# Drosophila melanogaster RpL10 – Large ribosomal subunit protein uL16

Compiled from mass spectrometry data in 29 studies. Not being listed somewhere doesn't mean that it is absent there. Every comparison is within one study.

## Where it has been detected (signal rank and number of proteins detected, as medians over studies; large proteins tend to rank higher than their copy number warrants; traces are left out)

testis | #100 of 5700 (1 study)
male accessory gland | #83 of 1500 (1 study)
S2 cells | #160 of 1400 (1 study)
larva | #310 of 5100 (2 studies, 280 to 340)
S2 cells (Drosophila melanogaster with Cricket paralysis virus) | #140 of 750 (2 studies, 99 to 190)
whole body | #290 of 3100 (3 studies, 280 to 550)
head | #370 of 4600 (4 studies, 150 to 480)
trachea | #160 of 700 (1 study)
midgut | #290 of 1400 (3 studies, 230 to 300)
female reproductive tract | #310 of 1700 (1 study)
S2R+ cells | #590 of 4200 (1 study)
prepupa | #810 of 6900 (1 study)
flight muscle | #600 of 2200 (1 study)
preblastoderm embryo extract | #1200 of 2500 (1 study)

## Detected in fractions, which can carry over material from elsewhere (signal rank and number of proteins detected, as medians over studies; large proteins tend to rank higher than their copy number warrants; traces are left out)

embryo, nucleus | #48 of 3600 (1 study)
S2 cells, lipid droplets | #99 of 4100 (1 study)
Kc167 cells, nucleus | #140 of 3600 (1 study)
L2-4 cells, final pellet | #140 of 3300 (1 study)
embryo, nuclear matrix | #110 of 1300 (1 study)
L2-4 cells, membranes | #200 of 3900 (1 study)
L2-4 cells, cytoplasm | #210 of 3300 (1 study)
L2-4 cells, soluble nuclear extract | #260 of 3800 (1 study)
brain, mitochondria | #240 of 2000 (1 study)
L2-4 cells, chromatin | #440 of 3400 (1 study)
ovarian somatic cells, chromatin | #200 of 690 (1 study)

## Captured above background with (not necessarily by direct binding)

NTAP-Ph pull-down vs mock pull-down [anti-protein A pull-downs from cryo-milled Drosophila melanogaster embryos]: 3.1x (n=3)
Golgi Mgat2-TurboID vs cytosolic V5-TurboID labeling [NeutrAvidin pull-downs of biotinylated proteins from fat body of Drosophila melanogaster larvae 6 h after wing imaginal disc ablation]: 2.4x (n=3)
Golgi Mgat2-TurboID vs cytosolic V5-TurboID labeling [NeutrAvidin pull-downs of biotinylated proteins from fat body of Drosophila melanogaster larvae 0 h after wing imaginal disc ablation]: 2.7x (n=3)
ER BirA*G3-ER vs cytosolic V5-TurboID labeling [NeutrAvidin pull-downs of biotinylated proteins from fat body of Drosophila melanogaster larvae 0 h after wing imaginal disc ablation]: 2.2x (n=3)
Vasa-GFP pull-down vs GFP alone [anti-GFP pull-downs from ovaries of transgenic Drosophila melanogaster flies]: 7.7x (n=3)
SmD3::HA pull-down vs no-tag control [anti-HA pull-downs from wing imaginal discs of third-instar Drosophila melanogaster larvae]: 5.6x (n=4)